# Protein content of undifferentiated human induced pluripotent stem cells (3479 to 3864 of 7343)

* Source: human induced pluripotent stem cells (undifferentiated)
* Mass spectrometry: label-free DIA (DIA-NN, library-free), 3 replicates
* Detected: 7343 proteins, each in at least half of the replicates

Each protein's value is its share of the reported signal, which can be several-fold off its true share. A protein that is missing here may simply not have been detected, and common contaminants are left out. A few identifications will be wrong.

Rank	Symbol	Protein name	Abundance (ppm)	Found in
3479	EPHB4	Ephrin type-B receptor 4	21	3/3
3480	MARCHF5	E3 ubiquitin-protein ligase MARCHF5	21	3/3
3481	ZMYM1	Zinc finger MYM-type protein 1	21	3/3
3482	POLR3A	DNA-directed RNA polymerase III subunit RPC1	21	3/3
3483	CDC27	Cell division cycle protein 27 homolog	21	3/3
3484	DDAH1	N(G),N(G)-dimethylarginine dimethylaminohydrolase 1	21	3/3
3485	VANGL2	Vang-like protein 2	21	3/3
3486	ZNF706	Zinc finger protein 706	21	3/3
3487	CLN8	Protein CLN8	21	3/3
3488	MPV17L2	Mpv17-like protein 2	21	3/3
3489	PLPP3	Phospholipid phosphatase 3	21	3/3
3490	ARHGEF16	Rho guanine nucleotide exchange factor 16	21	3/3
3491	SLC6A6	Sodium- and chloride-dependent taurine transporter	21	3/3
3492	BOD1L1	Biorientation of chromosomes in cell division protein 1-like 1	21	3/3
3493	TBC1D13	TBC1 domain family member 13	21	3/3
3494	CDC34	Ubiquitin-conjugating enzyme E2 R1	21	3/3
3495	NCAPD3	Condensin-2 complex subunit D3	21	3/3
3496	EHD4	EH domain-containing protein 4	21	3/3
3497	MAP7D1	MAP7 domain-containing protein 1	21	3/3
3498	ENPP1	Ectonucleotide pyrophosphatase/phosphodiesterase family member 1	21	3/3
3499	RBM7	RNA-binding protein 7	21	3/3
3500	MRPL49	Large ribosomal subunit protein mL49	21	3/3
3501	SQSTM1	Sequestosome-1	21	3/3
3502	DOCK4	Dedicator of cytokinesis protein 4	21	3/3
3503	MAPK14	Mitogen-activated protein kinase 14	21	3/3
3504	MAP2K4	Dual specificity mitogen-activated protein kinase kinase 4	21	3/3
3505	RIOK2	Serine/threonine-protein kinase RIO2	21	3/3
3506	TBK1	Serine/threonine-protein kinase TBK1	21	3/3
3507	CCDC6	Coiled-coil domain-containing protein 6	21	3/3
3508	PEX1	Peroxisomal ATPase PEX1	21	3/3
3509	TOM1	Target of Myb1 membrane trafficking protein	21	3/3
3510	INTS6L/INTS6	Integrator complex subunit 6-like	21	3/3
3511	ACADS	Short-chain specific acyl-CoA dehydrogenase, mitochondrial	21	3/3
3512	UBL5	Ubiquitin-like protein 5	21	3/3
3513	CLN6	Ceroid-lipofuscinosis neuronal protein 6	21	3/3
3514	PCF11	Pre-mRNA cleavage complex 2 protein Pcf11	21	3/3
3515	FARP1	FERM, ARHGEF and pleckstrin domain-containing protein 1	21	3/3
3516	KANK1	KN motif and ankyrin repeat domain-containing protein 1	21	3/3
3517	RAD18	E3 ubiquitin-protein ligase RAD18	21	3/3
3518	MED15	Mediator of RNA polymerase II transcription subunit 15	21	3/3
3519	ISCU	Iron-sulfur cluster assembly enzyme ISCU	21	3/3
3520	SLC25A12	Electrogenic aspartate/glutamate antiporter SLC25A12, mitochondrial	21	3/3
3521	GXYLT1	Glucoside xylosyltransferase 1	21	3/3
3522	STRN4	Striatin-4	21	3/3
3523	S100A11	Protein S100-A11	21	3/3
3524	VIL1	Villin-1	21	3/3
3525	ZNF217	Zinc finger protein 217	21	3/3
3526	EIF3J	Eukaryotic translation initiation factor 3 subunit J	21	3/3
3527	HEBP2	Heme-binding protein 2	21	3/3
3528	SCAMP3	Secretory carrier-associated membrane protein 3	21	3/3
3529	DICER1	Endoribonuclease Dicer	21	3/3
3530	RUFY1	RUN and FYVE domain-containing protein 1	21	3/3
3531	STX4	Syntaxin-4	21	3/3
3532	ZNF423	Zinc finger protein 423	21	3/3
3533	GAK	Cyclin-G-associated kinase	21	3/3
3534	ANAPC5	Anaphase-promoting complex subunit 5	21	3/3
3535	UBE2E3	Ubiquitin-conjugating enzyme E2 E3	21	3/3
3536	ARHGEF40	Rho guanine nucleotide exchange factor 40	21	3/3
3537	TIMMDC1	Complex I assembly factor TIMMDC1, mitochondrial	21	3/3
3538	USP19	Ubiquitin carboxyl-terminal hydrolase 19	21	3/3
3539	PAPOLG	Poly(A) polymerase gamma	21	3/3
3540	PDCD2L	Programmed cell death protein 2-like	20	3/3
3541	INF2	Inverted formin-2	20	3/3
3542	DLGAP4	Disks large-associated protein 4	20	3/3
3543	KDM4A	Lysine-specific demethylase 4A	20	3/3
3544	NSD2	Histone-lysine N-methyltransferase NSD2	20	3/3
3545	HAPLN1	Hyaluronan and proteoglycan link protein 1	20	2/3
3546	CTDP1	RNA polymerase II subunit A C-terminal domain phosphatase	20	3/3
3547	L1RE1	LINE-1 retrotransposable element ORF1 protein	20	3/3
3548	HERC2	E3 ubiquitin-protein ligase HERC2	20	3/3
3549	DCAF8	DDB1- and CUL4-associated factor 8	20	3/3
3550	PTPN11	Tyrosine-protein phosphatase non-receptor type 11	20	3/3
3551	TSPYL1	Testis-specific Y-encoded-like protein 1	20	3/3
3552	ERBIN	Erbin	20	3/3
3553	PLCH1	1-phosphatidylinositol 4,5-bisphosphate phosphodiesterase eta-1	20	3/3
3554	STAT5A/STAT5B	Signal transducer and activator of transcription 5A	20	3/3
3555	FXR2	RNA-binding protein FXR2	20	3/3
3556	LAD1	Ladinin-1	20	3/3
3557	PLCD1	1-phosphatidylinositol 4,5-bisphosphate phosphodiesterase delta-1	20	3/3
3558	YRDC	Threonylcarbamoyl-AMP synthase	20	3/3
3559	DYRK1A	Dual specificity tyrosine-phosphorylation-regulated kinase 1A	20	3/3
3560	KCMF1	E3 ubiquitin-protein ligase KCMF1	20	3/3
3561	MEAK7	MTOR-associated protein MEAK7	20	3/3
3562	CHTF18	Chromosome transmission fidelity protein 18 homolog	20	3/3
3563	ARRB2	Beta-arrestin-2	20	3/3
3564	JMJD1C	Probable JmjC domain-containing histone demethylation protein 2C	20	3/3
3565	MAP3K11	Mitogen-activated protein kinase kinase kinase 11	20	3/3
3566	VARS2	Valine--tRNA ligase, mitochondrial	20	3/3
3567	BPNT2	Golgi-resident adenosine 3',5'-bisphosphate 3'-phosphatase	20	3/3
3568	ELOA	Elongin-A	20	3/3
3569	ATXN2	Ataxin-2	20	3/3
3570	TMEM87A	Transmembrane protein 87A	20	3/3
3571	ACAD10	Acyl-CoA dehydrogenase family member 10	20	3/3
3572	PANX1	Pannexin-1	20	3/3
3573	ABLIM1	Actin-binding LIM protein 1	20	3/3
3574	ARHGEF7	Rho guanine nucleotide exchange factor 7	20	3/3
3575	MYO1D	Unconventional myosin-Id	20	3/3
3576	MRRF	Ribosome-recycling factor, mitochondrial	20	3/3
3577	TP53BP2	Apoptosis-stimulating of p53 protein 2	20	3/3
3578	GPRC5B	G-protein coupled receptor family C group 5 member B	20	3/3
3579	GCLM	Glutamate--cysteine ligase regulatory subunit	20	3/3
3580	MYO18A	Unconventional myosin-XVIIIa	20	3/3
3581	TMEM147	BOS complex subunit TMEM147	20	3/3
3582	MBD1	Methyl-CpG-binding domain protein 1	20	3/3
3583	PLEKHG3	Pleckstrin homology domain-containing family G member 3	20	3/3
3584	GOLGB1	Golgin subfamily B member 1	20	3/3
3585	POLR3E	DNA-directed RNA polymerase III subunit RPC5	20	3/3
3586	UCHL3	Ubiquitin carboxyl-terminal hydrolase isozyme L3	20	3/3
3587	GOLM1	Golgi membrane protein 1	20	3/3
3588	RPL36A/RPL36AL	Large ribosomal subunit protein eL42	20	3/3
3589	RTN4IP1	NAD(P)H oxidoreductase RTN4IP1, mitochondrial	20	3/3
3590	INTS8	Integrator complex subunit 8	20	3/3
3591	MAZ	Myc-associated zinc finger protein	20	3/3
3592	NFS1	Cysteine desulfurase	20	3/3
3593	CLPP	ATP-dependent Clp protease proteolytic subunit, mitochondrial	20	3/3
3594	ZPR1	Zinc finger protein ZPR1	20	3/3
3595	PPP4R1	Serine/threonine-protein phosphatase 4 regulatory subunit 1	20	3/3
3596	TERF2IP	Telomeric repeat-binding factor 2-interacting protein 1	20	3/3
3597	SRC	Proto-oncogene tyrosine-protein kinase Src	20	3/3
3598	NT5C3A	Cytosolic 5'-nucleotidase 3A	20	3/3
3599	WASH6P	WAS protein family homolog 6	20	3/3
3600	DNAAF10	Dynein axonemal assembly factor 10	20	3/3
3601	NHLRC2	NHL repeat-containing protein 2	20	3/3
3602	PPP2R1B	Serine/threonine-protein phosphatase 2A 65 kDa regulatory subunit A beta isoform	20	3/3
3603	BRPF3	Bromodomain and PHD finger-containing protein 3	20	3/3
3604	GPHN	Gephyrin	20	3/3
3605	USP47	Ubiquitin carboxyl-terminal hydrolase 47	20	3/3
3606	INO80C	INO80 complex subunit C	20	3/3
3607	COQ8B	Atypical kinase COQ8B, mitochondrial	20	3/3
3608	QSOX1	Sulfhydryl oxidase 1	20	3/3
3609	KLC4	Kinesin light chain 4	20	3/3
3610	NADK2	NAD kinase 2, mitochondrial	20	3/3
3611	PRKAG1	5'-AMP-activated protein kinase subunit gamma-1	20	3/3
3612	USP24	Ubiquitin carboxyl-terminal hydrolase 24	20	3/3
3613	STAT2	Signal transducer and activator of transcription 2	20	3/3
3614	NEMF	Ribosome quality control complex subunit NEMF	20	3/3
3615	MARK3	MAP/microtubule affinity-regulating kinase 3	20	3/3
3616	DPH5	Diphthine methyl ester synthase	19	3/3
3617	PMS1	PMS1 protein homolog 1	19	3/3
3618	CCNY	Cyclin-Y	19	3/3
3619	PKD2	Polycystin-2	19	3/3
3620	PGP	Glycerol-3-phosphate phosphatase	19	3/3
3621	BCR	Breakpoint cluster region protein	19	3/3
3622	FLVCR1	Choline/ethanolamine transporter FLVCR1	19	3/3
3623	ECSIT	Evolutionarily conserved signaling intermediate in Toll pathway, mitochondrial	19	3/3
3624	RTF1	RNA polymerase-associated protein RTF1 homolog	19	3/3
3625	LAMA5	Laminin subunit alpha-5	19	3/3
3626	PAXIP1	PAX-interacting protein 1	19	3/3
3627	SNX3	Sorting nexin-3	19	3/3
3628	CDK5	Cyclin-dependent kinase 5	19	3/3
3629	PITPNA	Phosphatidylinositol transfer protein alpha isoform	19	3/3
3630	NOS3	Nitric oxide synthase 3	19	2/3
3631	DHX35	Probable ATP-dependent RNA helicase DHX35	19	3/3
3632	GTF2E2	Transcription initiation factor IIE subunit beta	19	3/3
3633	AGMAT	Guanidino acid hydrolase, mitochondrial	19	3/3
3634	PIGO	GPI ethanolamine phosphate transferase 3, catalytic subunit	19	3/3
3635	EDC3	Enhancer of mRNA-decapping protein 3	19	3/3
3636	UGT8	2-hydroxyacylsphingosine 1-beta-galactosyltransferase	19	3/3
3637	MAPK8	Mitogen-activated protein kinase 8	19	3/3
3638	CDC42BPB	Serine/threonine-protein kinase MRCK beta	19	3/3
3639	PCNP	PEST proteolytic signal-containing nuclear protein	19	3/3
3640	IKBIP	Inhibitor of nuclear factor kappa-B kinase-interacting protein	19	3/3
3641	SETD2	Histone-lysine N-methyltransferase SETD2	19	3/3
3642	ABI2	Abl interactor 2	19	3/3
3643	DLG3	Disks large homolog 3	19	3/3
3644	CDC20	Cell division cycle protein 20 homolog	19	3/3
3645	SLC39A11	Zinc transporter ZIP11	19	3/3
3646	FRAS1	Extracellular matrix organizing protein FRAS1	19	3/3
3647	C11orf68	UPF0696 protein C11orf68	19	3/3
3648	SUN2	SUN domain-containing protein 2	19	3/3
3649	PGM2	Phosphopentomutase	19	3/3
3650	CEP170	Centrosomal protein of 170 kDa	19	3/3
3651	MICU1	Calcium uptake protein 1, mitochondrial	19	3/3
3652	SKA1	SKA complex subunit 1	19	3/3
3653	PPP1R18	Phostensin	19	3/3
3654	ZBTB8OS	Protein archease	19	3/3
3655	ATP1A2	Sodium/potassium-transporting ATPase subunit alpha-2	19	3/3
3656	RANBP3	Ran-binding protein 3	19	3/3
3657	SLC12A6/SLC12A4	Solute carrier family 12 member 6	19	3/3
3658	STAM	Signal transducing adapter molecule 1	19	3/3
3659	MICAL1	[F-actin]-monooxygenase MICAL1	19	3/3
3660	POLE3	DNA polymerase epsilon subunit 3	19	3/3
3661	ERCC6L	DNA excision repair protein ERCC-6-like	19	3/3
3662	RIMS4	Regulating synaptic membrane exocytosis protein 4	19	3/3
3663	PRPF39	Pre-mRNA-processing factor 39	19	3/3
3664	UBR7	Putative E3 ubiquitin-protein ligase UBR7	19	3/3
3665	NAPG	Gamma-soluble NSF attachment protein	19	3/3
3666	RFT1	Man(5)GlcNAc(2)-PP-dolichol translocation protein RFT1	19	3/3
3667	EPHX2	Bifunctional epoxide hydrolase 2	19	3/3
3668	ZC3H7B	Zinc finger CCCH domain-containing protein 7B	19	3/3
3669	ATP6V0D1	V-type proton ATPase subunit d 1	19	3/3
3670	PNPLA4	Patatin-like phospholipase domain-containing protein 4	19	3/3
3671	RAB12	Ras-related protein Rab-12	19	3/3
3672	POP4	Ribonuclease P protein subunit p29	19	3/3
3673	PREPL	Prolyl endopeptidase-like	19	3/3
3674	FAM50A	Protein FAM50A	19	3/3
3675	DST	Dystonin	19	3/3
3676	FNTB	Protein farnesyltransferase subunit beta	19	3/3
3677	PTPRS	Receptor-type tyrosine-protein phosphatase S	19	3/3
3678	STIM1	Stromal interaction molecule 1	19	3/3
3679	SMAP	Small acidic protein	19	3/3
3680	AGPAT4	1-acyl-sn-glycerol-3-phosphate acyltransferase delta	19	3/3
3681	OXNAD1	Oxidoreductase NAD-binding domain-containing protein 1	19	3/3
3682	GRAMD1A	Protein Aster-A	19	3/3
3683	FREM2	FRAS1-related extracellular matrix protein 2	19	3/3
3684	WDR7	WD repeat-containing protein 7	19	3/3
3685	CNOT3	CCR4-NOT transcription complex subunit 3	19	3/3
3686	SLC25A26	Mitochondrial S-adenosylmethionine carrier protein	19	3/3
3687	TRMT5	tRNA (guanine(37)-N(1))-methyltransferase	19	3/3
3688	ELOC	Elongin-C	19	3/3
3689	PIP4K2C	Phosphatidylinositol 5-phosphate 4-kinase type-2 gamma	19	3/3
3690	SMAP1	Stromal membrane-associated protein 1	19	3/3
3691	SLC46A3	Lysosomal proton-coupled steroid conjugate and bile acid symporter SLC46A3	19	2/3
3692	WFIKKN2	WAP, Kazal, immunoglobulin, Kunitz and NTR domain-containing protein 2	19	3/3
3693	SNX1	Sorting nexin-1	19	3/3
3694	BRAP	BRCA1-associated protein	19	3/3
3695	ANKRD17	Ankyrin repeat domain-containing protein 17	19	3/3
3696	APPL1	DCC-interacting protein 13-alpha	19	3/3
3697	AP3S1	AP-3 complex subunit sigma-1	19	3/3
3698	PIP4P1	Type 1 phosphatidylinositol 4,5-bisphosphate 4-phosphatase	19	3/3
3699	GPKOW	G-patch domain and KOW motifs-containing protein	19	3/3
3700	DIPK2A	Divergent protein kinase domain 2A	19	3/3
3701	GRAMD1B/GRAMD1A	Protein Aster-B	19	3/3
3702	PHF10	PHD finger protein 10	19	3/3
3703	SPECC1L	Cytospin-A	19	3/3
3704	CBLL1	E3 ubiquitin-protein ligase Hakai	19	3/3
3705	SLC38A7	Sodium-coupled neutral amino acid transporter 7	19	3/3
3706	CNNM3	Metal transporter CNNM3	19	3/3
3707	STX16	Syntaxin-16	19	3/3
3708	ACTR10	Actin-related protein 10	19	3/3
3709	UNC119B	Protein unc-119 homolog B	19	3/3
3710	ZNF483	Zinc finger protein 483	19	3/3
3711	CWF19L2	CWF19-like protein 2	19	3/3
3712	CNOT11	CCR4-NOT transcription complex subunit 11	19	3/3
3713	OTUD6B	Deubiquitinase OTUD6B	19	3/3
3714	ADA	Adenosine deaminase	19	3/3
3715	ABCC4	ATP-binding cassette sub-family C member 4	18	3/3
3716	MYL6B/MYL6	Myosin light chain 6B	18	3/3
3717	IFRD1	Interferon-related developmental regulator 1	18	3/3
3718	LTN1	E3 ubiquitin-protein ligase listerin	18	3/3
3719	POLA2	DNA polymerase alpha subunit B	18	3/3
3720	GMDS	GDP-mannose 4,6 dehydratase	18	3/3
3721	TRIOBP	TRIO and F-actin-binding protein	18	3/3
3722	SWAP70	Switch-associated protein 70	18	3/3
3723	CDK12	Cyclin-dependent kinase 12	18	3/3
3724	CEP104	Centrosomal protein of 104 kDa	18	3/3
3725	PIK3C3	Phosphatidylinositol 3-kinase catalytic subunit type 3	18	3/3
3726	JMJD7	Bifunctional peptidase and (3S)-lysyl hydroxylase JMJD7	18	3/3
3727	NECTIN1	Nectin-1	18	3/3
3728	KMT2D	Histone-lysine N-methyltransferase 2D	18	3/3
3729	PLS1	Plastin-1	18	3/3
3730	CMIP	C-Maf-inducing protein	18	3/3
3731	BCAP31	B-cell receptor-associated protein 31	18	3/3
3732	CORO7	Coronin-7	18	3/3
3733	DYNC1LI2	Cytoplasmic dynein 1 light intermediate chain 2	18	3/3
3734	RANBP6	Ran-binding protein 6	18	3/3
3735	IDH3G	Isocitrate dehydrogenase [NAD] subunit gamma, mitochondrial	18	3/3
3736	SCAMP2	Secretory carrier-associated membrane protein 2	18	3/3
3737	PLGRKT	Plasminogen receptor (KT)	18	3/3
3738	TAOK1	Serine/threonine-protein kinase TAO1	18	3/3
3739	TNPO2	Transportin-2	18	3/3
3740	DZIP3	E3 ubiquitin-protein ligase DZIP3	18	3/3
3741	MTFR1L	Mitochondrial fission regulator 1-like	18	3/3
3742	RELCH	RAB11-binding protein RELCH	18	3/3
3743	EPB41L4B	Band 4.1-like protein 4B	18	3/3
3744	SNTB1	Beta-1-syntrophin	18	3/3
3745	NUDT9	ADP-ribose pyrophosphatase, mitochondrial	18	3/3
3746	POLB	DNA polymerase beta	18	3/3
3747	DPH6	Diphthine--ammonia ligase	18	3/3
3748	RNF213	E3 ubiquitin-protein ligase RNF213	18	3/3
3749	KCTD5	BTB/POZ domain-containing protein KCTD5	18	3/3
3750	HDGFL2	Hepatoma-derived growth factor-related protein 2	18	3/3
3751	MECR	Enoyl-[acyl-carrier-protein] reductase, mitochondrial	18	3/3
3752	CHRAC1	Chromatin accessibility complex protein 1	18	3/3
3753	MFSD3	Major facilitator superfamily domain-containing protein 3	18	3/3
3754	CKAP2	Cytoskeleton-associated protein 2	18	3/3
3755	XPR1	Solute carrier family 53 member 1	18	3/3
3756	SYNM	Synemin	18	2/3
3757	ZFYVE1	Zinc finger FYVE domain-containing protein 1	18	3/3
3758	FBXO30	F-box only protein 30	18	3/3
3759	CIT	Citron Rho-interacting kinase	18	3/3
3760	ARAF	Serine/threonine-protein kinase A-Raf	18	3/3
3761	MTARC2	Mitochondrial amidoxime reducing component 2	18	3/3
3762	TCF7L1/TCF7L2	Transcription factor 7-like 1	18	3/3
3763	BRWD3	Bromodomain and WD repeat-containing protein 3	18	3/3
3764	TCF7L2	Transcription factor 7-like 2	18	3/3
3765	RIOX2	Ribosomal oxygenase 2	18	3/3
3766	DSC2	Desmocollin-2	18	3/3
3767	PCM1	Pericentriolar material 1 protein	18	3/3
3768	MGAT1	Alpha-1,3-mannosyl-glycoprotein 2-beta-N-acetylglucosaminyltransferase	18	3/3
3769	CAND2/CAND1	Cullin-associated NEDD8-dissociated protein 2	18	3/3
3770	ABCB6	ATP-binding cassette sub-family B member 6	18	3/3
3771	GALNS	N-acetylgalactosamine-6-sulfatase	18	3/3
3772	PI4K2B	Phosphatidylinositol 4-kinase type 2-beta	18	3/3
3773	CASTOR2	Cytosolic arginine sensor for mTORC1 subunit 2	18	3/3
3774	BUD13	BUD13 homolog	18	3/3
3775	FNDC3A	Fibronectin type-III domain-containing protein 3A	18	3/3
3776	DAGLB	Diacylglycerol lipase-beta	18	3/3
3777	BROX	BRO1 domain-containing protein BROX	18	3/3
3778	SETD1A	Histone-lysine N-methyltransferase SETD1A	18	3/3
3779	ITGA7	Integrin alpha-7	18	3/3
3780	AVL9	Late secretory pathway protein AVL9 homolog	18	3/3
3781	THADA	tRNA (32-2'-O)-methyltransferase regulator THADA	18	3/3
3782	AMPD2	AMP deaminase 2	18	3/3
3783	PGAP1	GPI inositol-deacylase	18	3/3
3784	SPTBN2	Spectrin beta chain, non-erythrocytic 2	18	3/3
3785	NANOGP8/NANOGP1/NANOG	Homeobox protein NANOGP8	18	3/3
3786	EP300	Histone acetyltransferase p300	18	3/3
3787	VIPAS39	Spermatogenesis-defective protein 39 homolog	18	3/3
3788	PINX1	PIN2/TERF1-interacting telomerase inhibitor 1	18	3/3
3789	GTF2B	Transcription initiation factor IIB	18	3/3
3790	CUL5	Cullin-5	18	3/3
3791	MYH14	Myosin-14	18	3/3
3792	TRIM56	E3 ubiquitin-protein ligase TRIM56	18	3/3
3793	GTF2H1	General transcription factor IIH subunit 1	18	3/3
3794	CLP1	Polyribonucleotide 5'-hydroxyl-kinase Clp1	17	3/3
3795	RETSAT	All-trans-retinol 13,14-reductase	17	3/3
3796	WDR55	WD repeat-containing protein 55	17	3/3
3797	DCPS	m7GpppX diphosphatase	17	3/3
3798	IGFBP2	Insulin-like growth factor-binding protein 2	17	3/3
3799	PPIC	Peptidyl-prolyl cis-trans isomerase C	17	3/3
3800	VPS39	Vam6/Vps39-like protein	17	3/3
3801	UBE3C	Ubiquitin-protein ligase E3C	17	3/3
3802	MYH3/MYH9/MYH10/…	Myosin-3	17	3/3
3803	VPS35L	VPS35 endosomal protein-sorting factor-like	17	3/3
3804	MMP15	Matrix metalloproteinase-15	17	3/3
3805	ABHD16A	Phosphatidylserine lipase ABHD16A	17	3/3
3806	CRYM	Ketimine reductase mu-crystallin	17	3/3
3807	TSC2	Tuberin	17	3/3
3808	SLC7A11	Cystine/glutamate transporter	17	3/3
3809	CC2D1A	Coiled-coil and C2 domain-containing protein 1A	17	3/3
3810	QPCTL	Glutaminyl-peptide cyclotransferase-like protein	17	3/3
3811	SLC39A7	Zinc transporter SLC39A7	17	3/3
3812	ATAD2	ATPase family AAA domain-containing protein 2	17	3/3
3813	NCKIPSD	NCK-interacting protein with SH3 domain	17	3/3
3814	RAB5IF	GEL complex subunit OPTI	17	3/3
3815	MFF	Mitochondrial fission factor	17	3/3
3816	SPPL2B	Signal peptide peptidase-like 2B	17	3/3
3817	AAK1	AP2-associated protein kinase 1	17	3/3
3818	ACOX1	Peroxisomal acyl-coenzyme A oxidase 1	17	3/3
3819	SPEN	Msx2-interacting protein	17	3/3
3820	NSD3	Histone-lysine N-methyltransferase NSD3	17	3/3
3821	PHF23	PHD finger protein 23	17	3/3
3822	GPC1	Glypican-1	17	3/3
3823	USP37	Ubiquitin carboxyl-terminal hydrolase 37	17	3/3
3824	LRRFIP1	Leucine-rich repeat flightless-interacting protein 1	17	3/3
3825	NDC80	Kinetochore protein NDC80 homolog	17	3/3
3826	EIF2AK4	eIF-2-alpha kinase GCN2	17	3/3
3827	MTF2	Metal-response element-binding transcription factor 2	17	3/3
3828	RPS29	Small ribosomal subunit protein uS14	17	3/3
3829	GTPBP2	GTP-binding protein 2	17	3/3
3830	SPC25	Kinetochore protein Spc25	17	3/3
3831	DPCD	Protein DPCD	17	3/3
3832	COG2	Conserved oligomeric Golgi complex subunit 2	17	3/3
3833	MASTL	Serine/threonine-protein kinase greatwall	17	3/3
3834	MPI	Mannose-6-phosphate isomerase	17	3/3
3835	KAT8	Histone acetyltransferase KAT8	17	3/3
3836	LRIF1	Ligand-dependent nuclear receptor-interacting factor 1	17	3/3
3837	WWP2	NEDD4-like E3 ubiquitin-protein ligase WWP2	17	3/3
3838	VPS13A	Intermembrane lipid transfer protein VPS13A	17	3/3
3839	VPS16	Vacuolar protein sorting-associated protein 16 homolog	17	3/3
3840	PRKCD	Protein kinase C delta type	17	3/3
3841	PRKD2	Serine/threonine-protein kinase D2	17	3/3
3842	CLGN	Calmegin	17	3/3
3843	PDSS2	All trans-polyprenyl-diphosphate synthase PDSS2	17	3/3
3844	OSTF1	Osteoclast-stimulating factor 1	17	3/3
3845	FBXL18	F-box/LRR-repeat protein 18	17	3/3
3846	BAIAP2L1	BAR/IMD domain-containing adapter protein 2-like 1	17	3/3
3847	IRGQ	Immunity-related GTPase family Q protein	17	3/3
3848	TOMM7	Mitochondrial import receptor subunit TOM7 homolog	17	3/3
3849	ABHD5	1-acylglycerol-3-phosphate O-acyltransferase ABHD5	17	3/3
3850	MAD2L2	Mitotic spindle assembly checkpoint protein MAD2B	17	3/3
3851	AP1G2	AP-1 complex subunit gamma-like 2	17	3/3
3852	SLC25A15	Mitochondrial ornithine transporter 1	17	3/3
3853	SACS	Sacsin	17	3/3
3854	CAPN2	Calpain-2 catalytic subunit	17	3/3
3855	COL6A2	Collagen alpha-2(VI) chain	17	3/3
3856	UBAP2	Ubiquitin-associated protein 2	17	3/3
3857	PUS3	tRNA pseudouridine(38/39) synthase	17	3/3
3858	PDCD4	Programmed cell death protein 4	17	3/3
3859	TAF1	Transcription initiation factor TFIID subunit 1	17	3/3
3860	TWF1	Twinfilin-1	17	3/3
3861	MTMR14	Phosphatidylinositol-3,5-bisphosphate 3-phosphatase MTMR14	17	3/3
3862	CERS4	Ceramide synthase 4	17	3/3
3863	CAMLG	Guided entry of tail-anchored proteins factor CAMLG	17	3/3
3864	CDYL	Chromodomain Y-like protein	17	3/3